Zea mays LOC100272860 Peptidylprolyl isomerase

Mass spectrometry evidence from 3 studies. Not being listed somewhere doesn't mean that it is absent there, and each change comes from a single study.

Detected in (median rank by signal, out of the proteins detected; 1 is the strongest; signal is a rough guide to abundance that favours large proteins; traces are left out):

  leaf — no. 99 of 1700 (1 study)
  leaf (Zea mays with Bipolaris maydis) — no. 280 of 680 (1 study)

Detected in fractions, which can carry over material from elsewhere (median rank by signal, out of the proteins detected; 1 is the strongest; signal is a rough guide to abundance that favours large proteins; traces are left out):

  leaf, depleted of abundant proteins — no. 520 of 2100 (1 study)

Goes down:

  water stress vs well-watered [leaves of drought-sensitive popcorn inbred line L61 (Zea mays var. everta)]: 2.2x (n=3)
  drought (10 days) vs well-watered, in inbred B73 [RuBisCO-depleted leaf extracts of maize inbred B73]: 1.8x (n=3)